Title: I1NCV4 – N-acyl-aliphatic-L-amino acid amidohydrolase, Glycine max

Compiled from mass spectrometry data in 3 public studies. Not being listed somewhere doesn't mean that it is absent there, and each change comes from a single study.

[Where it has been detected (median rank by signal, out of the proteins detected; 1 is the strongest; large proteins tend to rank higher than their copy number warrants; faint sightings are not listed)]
seed | rank 660 of 3500 (1 study)
alternative protein food | rank 1100 of 4300 (1 study)
leaf | rank 2000 of 7200 (1 study)